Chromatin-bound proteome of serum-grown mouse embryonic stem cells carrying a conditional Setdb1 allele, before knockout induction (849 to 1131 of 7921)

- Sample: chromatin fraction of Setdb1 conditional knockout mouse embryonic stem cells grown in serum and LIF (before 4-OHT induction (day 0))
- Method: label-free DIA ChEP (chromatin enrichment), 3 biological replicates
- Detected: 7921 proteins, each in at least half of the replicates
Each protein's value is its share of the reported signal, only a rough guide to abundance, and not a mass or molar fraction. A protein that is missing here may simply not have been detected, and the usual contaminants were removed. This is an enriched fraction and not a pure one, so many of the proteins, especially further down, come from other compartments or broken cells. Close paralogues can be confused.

| rank | gene | description | amount (%) |
| --- | --- | --- | --- |
| 849 | Tdp1 | Tyrosyl-DNA phosphodiesterase 1 | 0.012 |
| 850 | Frg1 | Protein FRG1 | 0.012 |
| 851 | Jarid2 | Protein Jumonji | 0.012 |
| 852 | Snrpg | Small nuclear ribonucleoprotein G | 0.012 |
| 853 | Plk1 | Serine/threonine-protein kinase PLK1 | 0.012 |
| 854 | Cdk12 | Cyclin-dependent kinase 12 | 0.012 |
| 855 | Cct8 | T-complex protein 1 subunit theta | 0.012 |
| 856 | Cnbp | CCHC-type zinc finger nucleic acid binding protein | 0.012 |
| 857 | Dgcr8 | Microprocessor complex subunit DGCR8 | 0.012 |
| 858 | Scaf8 | SR-related and CTD-associated factor 8 | 0.012 |
| 859 | Snrpe | Small nuclear ribonucleoprotein E | 0.012 |
| 860 | Zmym3 | Zinc finger MYM-type protein 3 | 0.012 |
| 861 | Rars1 | Arginine--tRNA ligase, cytoplasmic | 0.012 |
| 862 | Pola1 | DNA polymerase alpha catalytic subunit | 0.012 |
| 863 | Psme2 | Proteasome activator complex subunit 2 | 0.012 |
| 864 | Mbd3 | Methyl-CpG-binding domain protein 3 | 0.012 |
| 865 | Adh5 | Alcohol dehydrogenase class-3 | 0.012 |
| 866 | Mastl | Serine/threonine-protein kinase greatwall | 0.012 |
| 867 | Stk35 | Serine/threonine-protein kinase 35 | 0.012 |
| 868 | Znf281 | Zinc finger protein 281 | 0.012 |
| 869 | Brca1 | Breast cancer type 1 susceptibility protein homolog | 0.012 |
| 870 | Nop9 | Nucleolar protein 9 | 0.012 |
| 871 | Meaf6 | Chromatin modification-related protein MEAF6 | 0.012 |
| 872 | Hnrnpll | Heterogeneous nuclear ribonucleoprotein L-like | 0.012 |
| 873 | Gmfb | Glia maturation factor beta | 0.012 |
| 874 | Pogz | Pogo transposable element with ZNF domain | 0.012 |
| 875 | Lig3 | DNA ligase | 0.012 |
| 876 | Cggbp1 | CGG triplet repeat-binding protein 1 | 0.012 |
| 877 | Rfc1 | Replication factor C subunit 1 | 0.012 |
| 878 | Bcas2 | Pre-mRNA-splicing factor SPF27 | 0.012 |
| 879 | Ctr9 | RNA polymerase-associated protein CTR9 homolog | 0.012 |
| 880 | Mdc1 | Mediator of DNA damage checkpoint protein 1 | 0.012 |
| 881 | Bptf | Bromodomain PHD finger transcription factor | 0.012 |
| 882 | Xpo6 | Exportin-6 | 0.012 |
| 883 | Cenpc | Centromere protein C | 0.012 |
| 884 | Zfp979 | Zinc finger protein 979 | 0.012 |
| 885 | Pfdn5 | Prefoldin subunit 5 | 0.012 |
| 886 | Nsd1 | Nuclear receptor-binding SET-domain protein 1 | 0.012 |
| 887 | Mms22l | Protein MMS22-like | 0.012 |
| 888 | Dpy30 | Protein dpy-30 homolog | 0.012 |
| 889 | Pop1 | Processing of 1, ribonuclease P/MRP family, (S. cerevisiae) | 0.012 |
| 890 | Hdac4 | Histone deacetylase 4 | 0.012 |
| 891 | Cct3 | T-complex protein 1 subunit gamma | 0.012 |
| 892 | Mta3 | Metastasis associated 3 | 0.012 |
| 893 | Nrf1 | Nrf1 protein | 0.012 |
| 894 | Csnk1a1 | Casein kinase I isoform alpha | 0.012 |
| 895 | Tsr1 | Pre-rRNA-processing protein TSR1 homolog | 0.011 |
| 896 | Nom1 | Nucleolar MIF4G domain-containing protein 1 | 0.011 |
| 897 | Ccdc86 | Coiled-coil domain-containing protein 86 | 0.011 |
| 898 | Rnh1 | Ribonuclease inhibitor | 0.011 |
| 899 | Spin1 | Spindlin-1 | 0.011 |
| 900 | Xrcc1 | DNA repair protein XRCC1 | 0.011 |
| 901 | Dmap1 | DNA methyltransferase 1-associated protein 1 | 0.011 |
| 902 | Dmrt1 | Doublesex- and mab-3-related transcription factor 1 | 0.011 |
| 903 | Gart | Trifunctional purine biosynthetic protein adenosine-3 | 0.011 |
| 904 | Pbrm1 | Polybromo 1 | 0.011 |
| 905 | Polr1g | DNA-directed RNA polymerase I subunit RPA34 | 0.011 |
| 906 | Leo1 | RNA polymerase-associated protein LEO1 | 0.011 |
| 907 | Sap130 | Histone deacetylase complex subunit SAP130 | 0.011 |
| 908 | Dhx33 | ATP-dependent RNA helicase DHX33 | 0.011 |
| 909 | Polr1e | DNA-directed RNA polymerase I subunit RPA49 | 0.011 |
| 910 | Kif20a | Kinesin-like protein KIF20A | 0.011 |
| 911 | Grwd1 | Glutamate-rich WD repeat-containing protein 1 | 0.011 |
| 912 | Fam76b | Protein FAM76B | 0.011 |
| 913 | Psmd5 | 26S proteasome non-ATPase regulatory subunit 5 | 0.011 |
| 914 | Rps3 | Small ribosomal subunit protein uS3 | 0.011 |
| 915 | Pus1 | Pseudouridylate synthase 1 homolog | 0.011 |
| 916 | Nap1l4 | Nucleosome assembly protein 1-like 4 | 0.011 |
| 917 | Sgo2a | Shugoshin 2A | 0.011 |
| 918 | Cstf3 | Cleavage stimulation factor subunit 3 | 0.011 |
| 919 | Clasrp | CLK4-associating serine/arginine rich protein | 0.011 |
| 920 | Nop53 | Ribosome biogenesis protein NOP53 | 0.011 |
| 921 | Morf4l1 | Mortality factor 4-like protein 1 | 0.011 |
| 922 | Taf1 | Transcription initiation factor TFIID subunit 1 | 0.011 |
| 923 | Thoc2 | THO complex subunit 2 | 0.011 |
| 924 | Morc3 | MORC family CW-type zinc finger protein 3 | 0.011 |
| 925 | Exosc10 | Exosome complex component 10 | 0.011 |
| 926 | Irf2bpl | Probable E3 ubiquitin-protein ligase IRF2BPL | 0.011 |
| 927 | Cpsf1 | Cleavage and polyadenylation specificity factor subunit 1 | 0.011 |
| 928 | Tasor | Protein TASOR | 0.011 |
| 929 | Thoc1 | THO complex subunit 1 | 0.011 |
| 930 | Ncaph | Condensin complex subunit 2 | 0.011 |
| 931 | Zscan10 | Zinc finger and SCAN domain-containing protein 10 | 0.011 |
| 932 | Ppa1 | Inorganic pyrophosphatase | 0.011 |
| 933 | Tpi1 | Triosephosphate isomerase | 0.011 |
| 934 | Ass1 | Argininosuccinate synthase | 0.011 |
| 935 | Dimt1 | Dimethyladenosine transferase | 0.011 |
| 936 | Terf1 | Telomeric repeat-binding factor 1 | 0.011 |
| 937 | Zfp219 | Zfp219 protein | 0.011 |
| 938 | Xpnpep1 | X-prolyl aminopeptidase (aminopeptidase P) 1, soluble | 0.011 |
| 939 | Trap1 | Heat shock protein 75 kDa, mitochondrial | 0.011 |
| 940 | Csnk2b | Casein kinase II subunit beta | 0.011 |
| 941 | Dut | Deoxyuridine 5'-triphosphate nucleotidohydrolase | 0.011 |
| 942 | Kpna2 | Importin subunit alpha-1 | 0.011 |
| 943 | Gpatch4 | G patch domain-containing protein 4 | 0.011 |
| 944 | Cstf2 | Cleavage stimulation factor subunit 2 | 0.011 |
| 945 | Ncapg | Non-SMC condensin I complex, subunit G | 0.011 |
| 946 | Ptpn2 | Tyrosine-protein phosphatase non-receptor type 2 | 0.011 |
| 947 | Gtf2f1 | General transcription factor IIF subunit 1 | 0.011 |
| 948 | Ddx49 | Probable ATP-dependent RNA helicase DDX49 | 0.011 |
| 949 | Pcm1 | Pericentriolar material 1 protein | 0.011 |
| 950 | Chd7 | Chromodomain-helicase-DNA-binding protein 7 | 0.011 |
| 951 | Pelp1 | Proline-, glutamic acid- and leucine-rich protein 1 | 0.011 |
| 952 | Ipo5 | Importin-5 | 0.011 |
| 953 | Ppil1 | Peptidyl-prolyl cis-trans isomerase-like 1 | 0.011 |
| 954 | Aurkb | Aurora kinase B | 0.011 |
| 955 | Ehmt1 | Histone-lysine N-methyltransferase EHMT1 | 0.01 |
| 956 | Ube2v2 | Ubiquitin-conjugating enzyme E2 variant 2 | 0.01 |
| 957 | Exosc9 | Exosome complex component RRP45 | 0.01 |
| 958 | Tfcp2l1 | Transcription factor CP2-like protein 1 | 0.01 |
| 959 | Srbd1 | S1 RNA binding domain 1 | 0.01 |
| 960 | Kifc1 | Kinesin-like protein KIFC1 | 0.01 |
| 961 | Bud23 | 18S rRNA (guanine-N(7))-methyltransferase | 0.01 |
| 962 | Suv39h2 | Histone-lysine N-methyltransferase | 0.01 |
| 963 | Trmt1 | tRNA (guanine(26)-N(2))-dimethyltransferase | 0.01 |
| 964 | Dnajc10 | DnaJ homolog subfamily C member 10 | 0.01 |
| 965 | Cenpa | Histone H3-like centromeric protein A | 0.01 |
| 966 | Morf4l2 | Mortality factor 4-like protein 2 | 0.01 |
| 967 | Cdca2 | Cell division cycle-associated protein 2 | 0.01 |
| 968 | Golga4 | Golgin subfamily A member 4 | 0.01 |
| 969 | Ints14 | Integrator complex subunit 14 | 0.01 |
| 970 | Zfp433 | Zinc finger protein 433 | 0.01 |
| 971 | Fyttd1 | UAP56-interacting factor | 0.01 |
| 972 | Asns | Asparagine synthetase [glutamine-hydrolyzing] | 0.01 |
| 973 | Nepro | Nucleolus and neural progenitor protein | 0.01 |
| 974 | Nup54 | Nuclear pore complex protein Nup54 | 0.01 |
| 975 | Eif3d | Eukaryotic translation initiation factor 3 subunit D | 0.01 |
| 976 | Zcchc8 | Zinc finger CCHC domain-containing protein 8 | 0.01 |
| 977 | Atp2a2 | Sarcoplasmic/endoplasmic reticulum calcium ATPase 2 | 0.01 |
| 978 | Ppil4 | Peptidyl-prolyl cis-trans isomerase-like 4 | 0.01 |
| 979 | Rpl32 | Large ribosomal subunit protein eL32 | 0.01 |
| 980 | Xpot | Exportin-T | 0.01 |
| 981 | Rps20 | Small ribosomal subunit protein uS10 | 0.01 |
| 982 | Pa2g4 | Proliferation-associated protein 2G4 | 0.01 |
| 983 | Nkap | NF-kappa-B-activating protein | 0.01 |
| 984 | Cct4 | T-complex protein 1 subunit delta | 0.01 |
| 985 | Usp19 | Ubiquitin carboxyl-terminal hydrolase 19 | 0.01 |
| 986 | Kpna3 | Importin subunit alpha-4 | 0.01 |
| 987 | Ddx59 | Probable ATP-dependent RNA helicase DDX59 | 0.01 |
| 988 | Mif | Macrophage migration inhibitory factor | 0.01 |
| 989 | Kbtbd2 | Kelch repeat and BTB domain-containing protein 2 | 0.01 |
| 990 | Pom121 | Nuclear envelope pore membrane protein POM 121 | 0.01 |
| 991 | Ube2d3 | Ubiquitin-conjugating enzyme E2 D3 | 0.01 |
| 992 | Fancd2 | Fanconi anemia group D2 protein homolog | 0.01 |
| 993 | Eif1ax | Eukaryotic translation initiation factor 1A, X-chromosomal | 0.01 |
| 994 | Nup58 | Nucleoporin p58/p45 | 0.01 |
| 995 | Ywhag | 14-3-3 protein gamma | 0.01 |
| 996 | Akr7a2 | Aflatoxin B1 aldehyde reductase member 2 | 0.01 |
| 997 | Nosip | Nitric oxide synthase-interacting protein | 0.0099 |
| 998 | Rpl28 | Large ribosomal subunit protein eL28 | 0.0099 |
| 999 | Rmi1 | RecQ-mediated genome instability protein 1 | 0.0099 |
| 1000 | Umps | Uridine 5'-monophosphate synthase | 0.0099 |
| 1001 | Ppp5c | Serine/threonine-protein phosphatase 5 | 0.0099 |
| 1002 | Tubb4a | Tubulin beta-4A chain | 0.0099 |
| 1003 | Nudcd2 | NudC domain-containing protein 2 | 0.0099 |
| 1004 | Baz1a | Bromodomain adjacent to zinc finger domain 1A | 0.0099 |
| 1005 | Ube2n | Ubiquitin-conjugating enzyme E2 N | 0.0098 |
| 1006 | Lasp1 | LIM and SH3 domain protein 1 | 0.0098 |
| 1007 | Rad54b | DNA repair and recombination protein RAD54B | 0.0098 |
| 1008 | Kdm3a | Lysine-specific demethylase 3A | 0.0098 |
| 1009 | Bccip | BRCA2 and CDKN1A-interacting protein | 0.0098 |
| 1010 | Pinx1 | PIN2/TERF1-interacting telomerase inhibitor 1 | 0.0098 |
| 1011 | Pcf11 | Pre-mRNA cleavage complex 2 protein Pcf11 | 0.0097 |
| 1012 | Tacc1 | Transforming acidic coiled-coil-containing protein 1 | 0.0097 |
| 1013 | Dync1h1 | Cytoplasmic dynein 1 heavy chain 1 | 0.0097 |
| 1014 | Gtf2e2 | General transcription factor IIE subunit 2 | 0.0097 |
| 1015 | Edf1 | Endothelial differentiation-related factor 1 | 0.0097 |
| 1016 | Ubxn7 | UBX domain-containing protein 7 | 0.0097 |
| 1017 | Zfp33b | Zinc finger protein 33B | 0.0097 |
| 1018 | Zfp808 | Zinc finger protein 808 | 0.0096 |
| 1019 | Ddx4 | RNA helicase | 0.0096 |
| 1020 | Prc1 | Protein regulator of cytokinesis 1 | 0.0096 |
| 1021 | Parn | Poly(A)-specific ribonuclease PARN | 0.0096 |
| 1022 | Ankrd11 | Ankyrin repeat domain-containing protein 11 | 0.0096 |
| 1023 | Ncbp2 | Nuclear cap-binding protein subunit 2 | 0.0095 |
| 1024 | Anxa7 | Annexin A7 | 0.0095 |
| 1025 | Alkbh5 | RNA demethylase ALKBH5 | 0.0095 |
| 1026 | Znf48 | Zinc finger protein 48 | 0.0095 |
| 1027 | Cstf2t | Cleavage stimulation factor subunit 2 tau variant | 0.0094 |
| 1028 | Cmss1 | Protein CMSS1 | 0.0094 |
| 1029 | Dido1 | Death-inducer obliterator 1 | 0.0094 |
| 1030 | Actn1 | Alpha-actinin-1 | 0.0094 |
| 1031 | Tubb4b | Tubulin beta-4B chain | 0.0094 |
| 1032 | Dhx16 | RNA helicase | 0.0094 |
| 1033 | Ecpas | Proteasome adapter and scaffold protein ECM29 | 0.0094 |
| 1034 | Phrf1 | PHD and RING finger domain-containing protein 1 | 0.0094 |
| 1035 | Thumpd1 | THUMP domain-containing protein 1 | 0.0094 |
| 1036 | Zc3h4 | Zinc finger CCCH domain-containing protein 4 | 0.0094 |
| 1037 | Atf1 | Cyclic AMP-dependent transcription factor ATF-1 | 0.0094 |
| 1038 | Slc4a1ap | Solute carrier family 4 (anion exchanger), member 1, adaptor protein | 0.0094 |
| 1039 | Hic2 | Hypermethylated in cancer 2 protein | 0.0094 |
| 1040 | Dppa5a | Developmental pluripotency-associated protein 5A | 0.0094 |
| 1041 | Snrnp27 | U4/U6.U5 small nuclear ribonucleoprotein 27 kDa protein | 0.0093 |
| 1042 | Fermt2 | Fermitin family homolog 2 | 0.0093 |
| 1043 | Pfas | Phosphoribosylformylglycinamidine synthase | 0.0093 |
| 1044 | Cct5 | T-complex protein 1 subunit epsilon | 0.0093 |
| 1045 | Aqr | RNA helicase aquarius | 0.0093 |
| 1046 | Polr1b | DNA-directed RNA polymerase I subunit RPA2 | 0.0093 |
| 1047 | Sun1 | SUN domain-containing protein 1 | 0.0093 |
| 1048 | Plec | Plectin | 0.0093 |
| 1049 | Nup35 | Nucleoporin NUP35 | 0.0093 |
| 1050 | D030056L22Rik | RIKEN cDNA D030056L22 gene | 0.0093 |
| 1051 | Mat2a | S-adenosylmethionine synthase isoform type-2 | 0.0093 |
| 1052 | Patz1 | POZ (BTB) and AT hook-containing zinc finger 1 | 0.0093 |
| 1053 | Rpsa | Small ribosomal subunit protein uS2 | 0.0093 |
| 1054 | Cnn3 | Calponin-3 | 0.0092 |
| 1055 | Kif23 | Kinesin-like protein KIF23 | 0.0092 |
| 1056 | Znf326 | DBIRD complex subunit ZNF326 | 0.0092 |
| 1057 | Eif4h | Eukaryotic translation initiation factor 4H | 0.0092 |
| 1058 | Tcp1 | T-complex protein 1 subunit alpha | 0.0092 |
| 1059 | Ube2i | Ubiquitin-conjugating enzyme E2I | 0.0092 |
| 1060 | Ywhab | 14-3-3 protein beta/alpha | 0.0092 |
| 1061 | Maz | MYC-associated zinc finger protein (purine-binding transcription factor) | 0.0091 |
| 1062 | Gsta4 | Glutathione S-transferase A4 | 0.0091 |
| 1063 | Ehmt2 | Histone-lysine N-methyltransferase EHMT2 | 0.0091 |
| 1064 | Mcrs1 | Microspherule protein 1 | 0.0091 |
| 1065 | Arf4 | ADP-ribosylation factor 4 | 0.0091 |
| 1066 | Necap2 | Adaptin ear-binding coat-associated protein 2 | 0.0091 |
| 1067 | Supt4h1a/Supt4h1b | Transcription elongation factor SPT4-A | 0.0091 |
| 1068 | Rbpms2 | RNA-binding protein with multiple splicing 2 | 0.0091 |
| 1069 | Cct7 | T-complex protein 1 subunit eta | 0.0091 |
| 1070 | Mecp2 | Methyl-CpG-binding protein 2 | 0.009 |
| 1071 | D8Ertd738e | Leydig cell tumor 10 kDa protein homolog | 0.009 |
| 1072 | Nup37 | Nucleoporin Nup37 | 0.009 |
| 1073 | Zzz3 | ZZ-type zinc finger-containing protein 3 | 0.009 |
| 1074 | Suds3 | Sin3 histone deacetylase corepressor complex component SDS3 | 0.009 |
| 1075 | Dnmt3b | DNA (cytosine-5-)-methyltransferase | 0.009 |
| 1076 | Iws1 | Protein IWS1 homolog | 0.009 |
| 1077 | Psme3 | Proteasome activator complex subunit 3 | 0.009 |
| 1078 | Rps6ka1 | Ribosomal protein S6 kinase alpha-1 | 0.009 |
| 1079 | Smc5 | Structural maintenance of chromosomes protein 5 | 0.009 |
| 1080 | Cdk5rap2 | CDK5 regulatory subunit-associated protein 2 | 0.009 |
| 1081 | Cstf1 | Cleavage stimulation factor subunit 1 | 0.0089 |
| 1082 | Chaf1a | Chromatin assembly factor 1 subunit A | 0.0089 |
| 1083 | Npm3 | Nucleoplasmin-3 | 0.0089 |
| 1084 | Ptbp2 | Polypyrimidine tract-binding protein 2 | 0.0089 |
| 1085 | Snrpc | U1 small nuclear ribonucleoprotein C | 0.0089 |
| 1086 | Ina | Alpha-internexin | 0.0089 |
| 1087 | Limk2 | LIM domain kinase 2 | 0.0089 |
| 1088 | Rpl29 | Large ribosomal subunit protein eL29 | 0.0089 |
| 1089 | Emsy | BRCA2-interacting transcriptional repressor EMSY | 0.0089 |
| 1090 | Hnrnph2 | Heterogeneous nuclear ribonucleoprotein H2 | 0.0088 |
| 1091 | Bud31 | Protein BUD31 homolog | 0.0088 |
| 1092 | Irf2bp2 | Interferon regulatory factor 2-binding protein 2 | 0.0088 |
| 1093 | Lin28b | Protein lin-28 homolog B | 0.0088 |
| 1094 | Cdk2ap1 | Cyclin dependent kinase 2 associated protein 1 | 0.0088 |
| 1095 | Spag7 | Sperm-associated antigen 7 | 0.0088 |
| 1096 | Brd3 | Bromodomain-containing protein 3 | 0.0087 |
| 1097 | Wdr74 | WD repeat-containing protein 74 | 0.0087 |
| 1098 | Ncapd2 | Condensin complex subunit 1 | 0.0087 |
| 1099 | Dhx38 | RNA helicase | 0.0087 |
| 1100 | Orc5 | Origin recognition complex subunit 5 | 0.0087 |
| 1101 | Sod1 | Superoxide dismutase [Cu-Zn] | 0.0087 |
| 1102 | Hpf1 | Histone PARylation factor 1 | 0.0087 |
| 1103 | Nipbl | Nipped-B-like protein | 0.0086 |
| 1104 | Parvb | Beta-parvin | 0.0086 |
| 1105 | Ydjc | Carbohydrate deacetylase | 0.0086 |
| 1106 | Paxbp1 | PAX3- and PAX7-binding protein 1 | 0.0086 |
| 1107 | Snx18 | Sorting nexin | 0.0086 |
| 1108 | Aars1 | Alanine--tRNA ligase, cytoplasmic | 0.0086 |
| 1109 | Gm14403 | Predicted gene 14403 | 0.0086 |
| 1110 | Fn1 | Fibronectin | 0.0086 |
| 1111 | Pus7 | Pseudouridylate synthase 7 homolog | 0.0085 |
| 1112 | Ep400 | E1A-binding protein p400 | 0.0085 |
| 1113 | Rps27l | Small ribosomal subunit protein eS27-like | 0.0085 |
| 1114 | Ncapd3 | Condensin-2 complex subunit D3 | 0.0085 |
| 1115 | Vps18 | Vacuolar protein sorting-associated protein 18 homolog | 0.0085 |
| 1116 | Nelfa | Negative elongation factor A | 0.0085 |
| 1117 | Rybp | RING1 and YY1-binding protein | 0.0085 |
| 1118 | Sbds | Ribosome maturation protein SBDS | 0.0085 |
| 1119 | Arid2 | AT-rich interactive domain-containing protein 2 | 0.0085 |
| 1120 | Prrc2c | Protein PRRC2C | 0.0085 |
| 1121 | Zfp446 | Zinc finger protein 446 | 0.0085 |
| 1122 | Pebp1 | Phosphatidylethanolamine-binding protein 1 | 0.0084 |
| 1123 | Timeless | Protein timeless homolog | 0.0084 |
| 1124 | Cecr2 | Chromatin remodeling regulator CECR2 | 0.0084 |
| 1125 | Nudt16l1 | Tudor-interacting repair regulator protein | 0.0084 |
| 1126 | Cbr1 | Carbonyl reductase [NADPH] 1 | 0.0084 |
| 1127 | Tex10 | Testis-expressed protein 10 | 0.0084 |
| 1128 | Psat1 | Phosphoserine aminotransferase | 0.0083 |
| 1129 | Pphln1 | Periphilin-1 | 0.0083 |
| 1130 | Epop | Elongin BC and Polycomb repressive complex 2-associated protein | 0.0083 |
| 1131 | Phc1 | Polyhomeotic-like protein 1 | 0.0083 |